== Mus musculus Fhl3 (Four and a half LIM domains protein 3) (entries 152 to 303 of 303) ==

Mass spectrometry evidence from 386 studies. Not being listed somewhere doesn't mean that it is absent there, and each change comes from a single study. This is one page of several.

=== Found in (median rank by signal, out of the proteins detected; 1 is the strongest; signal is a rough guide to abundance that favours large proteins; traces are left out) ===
  cytotoxic T cells; no. 3100 of 6600 (5 studies, 2200 to 3200)
  bone marrow; no. 3400 of 7600 (2 studies)
  embryo; no. 3000 of 5700 (1 study)
  hepatocytes; no. 2500 of 3900 (3 studies, 1100 to 4000)
  neuroblastoma tumor; no. 3600 of 8200 (2 studies, 3200 to 4100)
  CLU177 cells; no. 2600 of 4100 (1 study)
  neocortex; no. 2900 of 5100 (1 study)
  neural stem cells; no. 3200 of 6000 (2 studies, 2200 to 4200)
  dorsal root ganglion; no. 3600 of 7900 (3 studies, 3400 to 4300)
  cancer-associated fibroblasts; no. 3100 of 5500 (1 study)
  naive CD8+ T cells; no. 2900 of 4700 (2 studies, 2500 to 3300)
  gastruloids; no. 3200 of 5500 (1 study)
  colon; no. 3800 of 8200 (4 studies, 1600 to 4700)
  B16-F10 cells; no. 3700 of 7400 (1 study)
  Hoxb8 progenitor cells; no. 2900 of 4800 (1 study)
  right atrium; no. 3200 of 5500 (2 studies, 2700 to 3600)
  peritoneal mast cells; no. 2900 of 4700 (1 study)
  adipose tissue; no. 3500 of 6500 (1 study)
  left atrium; no. 3200 of 5300 (2 studies, 3000 to 3300)
  lung; no. 3500 of 6300 (11 studies, middle half 2400 to 3900)
  heart left ventricle; no. 2900 of 4200 (1 study)
  spleen B cells; no. 3400 of 5900 (2 studies, 3300 to 3600)
  liver; no. 3700 of 6600 (9 studies, middle half 3000 to 4800)
  NSC-34 cells; no. 3600 of 6300 (1 study)
  cortical GFP-negative cells; no. 3100 of 4700 (1 study)
  B cells; no. 3800 of 6800 (2 studies, 2800 to 4800)
  bone marrow inflammatory monocytes; no. 3800 of 6700 (1 study)
  lung tumor; no. 3300 of 5000 (2 studies, 2800 to 3800)
  head; no. 3600 of 5800 (1 study)
  immortalized macrophages; no. 3300 of 4900 (1 study)
  pluripotent stem cells; no. 4100 of 7000 (1 study)
  forebrain; no. 4400 of 7600 (1 study)
  ML-1 cells; no. 4200 of 7000 (1 study)
  gonadal adipose tissue; no. 4100 of 6400 (1 study)
  round spermatids; no. 4800 of 7000 (1 study)
  spinal cord macrophages; no. 5300 of 8400 (1 study)
  large intestine; no. 5000 of 7300 (1 study)
  brain; no. 5900 of 9400 (1 study)
  mammary xenograft tumor (Homo sapiens with Mus musculus); no. 5600 of 8100 (1 study)

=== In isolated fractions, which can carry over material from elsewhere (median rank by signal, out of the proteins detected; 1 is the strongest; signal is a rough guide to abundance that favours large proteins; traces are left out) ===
  skeletal muscle, insoluble fraction; no. 150 of 1800 (1 study)
  skeletal muscle, soluble fraction; no. 400 of 3100 (1 study)
  skeletal muscle, myofibrillar fraction; no. 260 of 1100 (1 study)
  brain microvessels, microvascular fragments; no. 790 of 9100 (1 study)
  RAW264.7 cells, phagosomes; no. 450 of 2800 (1 study)
  gastrocnemius muscle, soluble fraction; no. 640 of 4300 (1 study)
  iKras PDAC cells, RNA-bound proteins (OOPS interface); no. 520 of 2200 (1 study)
  9091 pancreatic cancer cells, culture medium; no. 610 of 2700 (1 study)
  iKras PDAC cells, OOPS organic phase; no. 650 of 2600 (1 study)
  primary myoblasts, cytoplasm; no. 790 of 3800 (1 study)
  kidney, nuclear extract; no. 1100 of 7200 (1 study)
  small intestinal epithelial cells, cytosol; no. 980 of 4900 (1 study)
  epiblast stem cells, chromatin; no. 910 of 4000 (1 study)
  early differentiated embryonic stem cells, chromatin; no. 1000 of 4200 (1 study)
  bone marrow neutrophils, neutrophil extracellular traps; no. 1300 of 4600 (1 study)
  lung, nuclear extract; no. 1700 of 7400 (1 study)
  C2C12 cells, cytoplasm; no. 1800 of 6900 (1 study)

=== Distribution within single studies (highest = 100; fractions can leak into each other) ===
  mesangial cells 100, glomerular endothelial cells 4, podocytes 1
  kidney 100, liver 29, brain 22
  microglia 100, cultured microglia 43, BV-2 cells 28
  skeletal muscle 100, heart 4, kidney 4, bone marrow 3, down to lung 1
  sciatic nerve 100, paw skin 91, dorsal root ganglion 28
  fractions of neural stem cells: cytosol 100, whole 55, nucleus 29
  fractions of 4T1 cells: small extracellular vesicles 100, blebbisomes 91, large extracellular vesicles 85, 2800 g pellet 56, down to motile vesicles 35

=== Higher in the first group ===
  activated vs naive, in primary B cells from mouse lymph nodes: 2× (n=3)
  anti-CD40 (40 h) vs naive, in B cells purified from lymph nodes of adult C57BL/6 mice: 1.6× (n=3)
  anti-CD40 + IL-4 (40 h) vs naive, in B cells purified from lymph nodes of adult C57BL/6 mice: 2.3× (n=3)
  anti-IgM (40 h) vs naive, in B cells purified from lymph nodes of adult C57BL/6 mice: 2× (n=3)
  anti-IgM + anti-CD40 + IL-4 (40 h) vs naive, in B cells purified from lymph nodes of adult C57BL/6 mice: 2.3× (n=3)
  anti-IgM + IL-4 (40 h) vs naive, in B cells purified from lymph nodes of adult C57BL/6 mice: 2.8× (n=3)
  Zbed6 knockout vs wild type, in C2C12 mouse myoblast cells: 1.8×
  insulin (10 nM, 6 h) vs untreated, in conditioned serum-free medium of differentiated C2C12 myotubes: 2× (n=5)
  Acly shRNA knockdown vs control, in mouse C3H10T1/2 cells: 1.5× (n=3)
  treated vs untreated, in distal colon of mice: 1.6× (n=8)
  72 h of epiblast-like cell induction vs untreated, in mouse embryonic stem cells (E14TG2a) differentiated towards epiblast-like cells: 1.9× (n=4)
  epiblast-like cells (48 h differentiation) vs naive embryonic stem cells, both wild type, in epiblast-like cells differentiated for 48 h from mouse J1 embryonic stem cells vs naive mouse J1 embryonic stem cells cultured in 2i/LIF: 1.8× (n=3)
  48 h vs 0 h, in mouse embryonic stem cell-derived gastruloids: 2.3× (n=3)
  72 h vs 0 h, in mouse embryonic stem cell-derived gastruloids: 2.5× (n=3)
  96 h vs 0 h, in mouse embryonic stem cell-derived gastruloids: 2.8× (n=3)
  120 h vs 0 h, in mouse embryonic stem cell-derived gastruloids: 1.9× (n=3)
  AAV wild-type Rbm20 vs PBS, in wild-type mice, in hearts of mice: 1.6× (n=4)
  day 4 neutrophils vs day 0 progenitors, control cells, in neutrophils differentiated from mouse Hoxb8 cells for 4 days vs mouse Hoxb8 cell-derived progenitors, before differentiation: 1.7× (n=3)
  Pam3CSK4 (100 ng/mL, 6 h) vs untreated, in immortalized bone-marrow-derived macrophages from mice: 1.6× (n=3)
  high-fat diet-induced obesity vs chow-fed control, in inguinal white adipose tissue of adult male C57BL/6J mice: 2× (n=5)
  unilateral ureteral obstruction vs sham operation, in kidney of adult mice: 3.7× (n=5)
  CDAHFD vs regular chow, in liver of mice: 1.5× (n=6)
  CCl4 vs olive oil control, in liver of male C57BL/6 mice: 2.1× (n=3)
  hepatocyte Tsc1 knockout with RagA GTP vs wild type, in livers of adult female mice after 24 h fasting: 2.4× (n=4)
  bleomycin (21 days) vs PBS, in wild type, in lung of adult C57BL/6J mice: 1.5× (n=3)
  Neisseria OMVs (50 µg/mL, 24 h) vs PBS, in mouse macrophages in culture: 2.4× (n=3)
  CpG vs mock, in MutuDC dendritic cell line from mouse: 1.6× (n=3)
  cycloheximide vs control, in mouse NIH/3T3 fibroblasts: 1.7× (n=4)
  Erk1 R84H vs wild-type Erk1, day 1, in NIH3T3 mouse fibroblast stable clones expressing human Erk1: 1.9× (n=3)
  cerulein-induced acute pancreatitis vs sham, in pancreas of mice: 3.6× (n=6)
  treated vs untreated, in proximal colon of mice: 1.6× (n=8)
  Pkp2 conditional knockout vs control, in right ventricle of mice: 1.5× (n=5)
  round spermatids vs late diplotene spermatocytes, in sorted male germ cells from mouse testis: 1.5× (n=3)
  4 weeks vs 1 week of age, in spleen of C57BL/6J mice: 1.6× (n=10)
  smooth muscle-specific LRP1 knockout vs wild type, in superior mesenteric artery of 14-week-old mice: 1.9× (n=4)
  proximal tubule megalin deletion vs Cre-negative control, before cardiac arrest and CPR, in 24 h urine collections from adult LRP2(fl/fl);apoE-Cre mice: 4.2× (n=2)

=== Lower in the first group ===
  Myc knockout vs control, in splenic follicular B cells from mice, sorted and activated in culture with anti-IgM and IL-4 for 24 h: 1.6× (n=3)
  high-fat diet vs normal chow diet, in aorta arch of adult male Ldlr-/- mice: 1.9× (n=5)
  TLR9 ligand added vs none, in wild-type B cells stimulated with anti-IgM and anti-CD40, in splenic CD23+ B cells from mice, purified and stimulated in vitro: 2.8× (n=4)
  TLR9 ligand added vs none, in Rock1 knockout B cells stimulated with anti-IgM and anti-CD40, in splenic CD23+ B cells from mice, purified and stimulated in vitro: 2.6× (n=4)
  quizartinib (24 h) vs untreated, in mouse Ba/F3 cells expressing FLT3-ITD with the insertion in the tyrosine kinase domain: 1.6× (n=4)
  CD3/CD28 activation for 48 h vs non-stimulated, empty vector, in primary CD4+ T cells from mice transduced with an empty vector: 1.5× (n=4)
  PD184352 (2 uM) vs no inhibitor, both GP33-stimulated for 24 h, in CD8 T cells sorted from lymph nodes of P14 TCR-transgenic mice after in vitro peptide stimulation: 1.7× (n=3)
  oxaliplatin (50 uM, 48 h) vs vehicle, in cultured dorsal root ganglion explants of adult wild-type mice: 1.8× (n=4)
  oxaliplatin (25 uM, 48 h) vs vehicle, in cultured dorsal root ganglion explants of adult wild-type mice: 1.5× (n=4)
  CYLD-deficient vs wild-type, day 4 of reprogramming, in mouse embryonic fibroblasts and early iPSC colonies during reprogramming with Yamanaka factors: 2× (n=3)
  Lonp1 siRNA knockdown (48 h) vs non-targeting siRNA, in immortalized mouse embryonic fibroblasts: 1.5× (n=3)
  Lonp1 siRNA knockdown vs non-targeting siRNA, both in Clpp knockout cells, in immortalized mouse embryonic fibroblasts: 1.6× (n=3)
  2iL to serum/LIF for 1 day vs 2iL, in mouse E14Tg2a embryonic stem cells: 1.8× (n=3)
  2iL to serum/LIF for 3 days vs 2iL, in mouse E14Tg2a embryonic stem cells: 2.8× (n=3)
  2iL to serum/LIF for 7 days vs 2iL, in mouse E14Tg2a embryonic stem cells: 2.7× (n=3)
  COX10 knockout vs wild type, in gastrocnemius muscle of adult male mice: 3× (n=3)
  heterozygous Chchd10 mutant knock-in vs wild type, in heart tissue of mice: 1.4× (n=4)
  4 weeks vs 1 week of age, in liver of C57BL/6J mice: 2.6× (n=10)
  osmotic stress (sucrose 450 mosm/L, 24 h) vs control medium, both mock transfected, in mouse embryonic fibroblast (MEF) cells: 3.4× (n=5)
  osmotic stress (sucrose 450 mosm/L, 24 h) vs control medium, both Bpgm knockdown, in mouse embryonic fibroblast (MEF) cells: 2.9× (n=5)
  E15.5 vs E14, in neocortex lysate of CD-1 mice: 1.9× (n=3)
  Mettl9 knockout vs wild type, in neural stem cells differentiated in culture from mouse E14 embryonic stem cells: 1.6× (n=3)
  p300/CBP double knockout (day 5) vs wild type, in tibialis anterior skeletal muscle of adult mice: 1.3× (n=3)
  zygotene vs leptotene spermatocytes, in sorted male germ cells from mouse testis: 1.9× (n=3)

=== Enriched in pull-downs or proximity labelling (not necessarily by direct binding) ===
  wild-type bait pull-down vs control pull-down, in affinity pull-downs from cultured mouse cells: 3.5× (n=3)
  anti-GR pull-down vs IgG pull-down, in wild-type cells, in anti-GR ChIP pull-downs from mouse embryonic fibroblasts: 11× (n=3)
  TRF2 ChIP vs IgG ChIP, in ChIP pull-downs of crosslinked chromatin from mouse R1E embryonic stem cells: 2.2× (n=4)
  KLF5 antibody pull-down vs IgG control, in anti-KLF5 and control IgG immunoprecipitations from mouse trophoblast stem cells: quantified only in TSC KLF5 (n=3)

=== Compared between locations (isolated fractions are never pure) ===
  MoVes vs small EVs, in extracellular vesicles from mouse 4T1 breast cancer cells: 2.4× lower (n=3)
  MoVes vs large EVs, in extracellular vesicles from mouse 4T1 breast cancer cells: 2.8× lower (n=3)
  isolated brain endothelial cells vs full brain tissue, in Mus musculus: 5.9× higher (n=4)
  GFP-positive interneurons vs GFP-negative cells, both sham, in Mus musculus: 3.1× higher (n=6)
  dorsal spinal cord vs dorsal root ganglia, in Mus musculus: quantified only in DRG (n=6)
  kidney vs brain, in Mus musculus: 4.6× higher (n=2)
  kidney vs brain, in Mus musculus: 3.8× higher (n=2)
  kidney vs liver, ZT4, in Mus musculus nuclear extract: 14× higher (n=3)
  kidney vs liver, ZT7, in Mus musculus nuclear extract: 10× higher (n=3)
  kidney vs liver, ZT10, in Mus musculus nuclear extract: 3.1× higher (n=3)
  lung vs liver, ZT7, in Mus musculus nuclear extract: 2.5× higher (n=3)
  lung vs liver, ZT10, in Mus musculus nuclear extract: 2.7× higher (n=3)
  mesangial cells vs endothelial cells, in Mus musculus: 26× higher (n=5)
  nucleus vs whole cell input, in mouse neural stem cells: 1.8× lower (n=4)
  nucleus vs cytosol, in mouse neural stem cells: 3.3× lower (n=4)
  pDC vs cDC2, in Mus musculus: 2.5× lower (n=4)
  podocytes vs endothelial cells, in Mus musculus: 3.6× lower (n=5)
  right atrium vs right ventricle, in heart tissue of mice: 1.7× lower (n=3)
  type IIb vs type I fibers, in myosin-heavy-chain-immunolabeled, laser-microdissected skeletal muscle fibers from soleus and tibialis anterior of wild-type mice: 1.9× lower (n=15)
  type IIx vs type I fibers, in myosin-heavy-chain-immunolabeled, laser-microdissected skeletal muscle fibers from soleus and tibialis anterior of wild-type mice: 2.1× lower (n=13)
  TIS vs parental cell lysate, in Mus musculus T-cell blasts: quantified only in CD8 TIS (n=3)

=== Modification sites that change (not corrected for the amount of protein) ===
  S232 phosphorylation (Q9R059): dexamethasone vs untreated, both unstimulated, in mouse 3T3-L1 adipocytes differentiated in culture: 6.3× lower (n=4)
  T193 phosphorylation (Q9R059): dexamethasone vs untreated, both unstimulated, in mouse 3T3-L1 adipocytes differentiated in culture: 3.2× lower (n=4)
  T229 phosphorylation (Q9R059): TNF vs untreated, both insulin-stimulated, in mouse 3T3-L1 adipocytes differentiated in culture: 2.7× lower (n=4)
  T229 phosphorylation (Q9R059): dexamethasone vs untreated, both unstimulated, in mouse 3T3-L1 adipocytes differentiated in culture: 2.8× lower (n=4)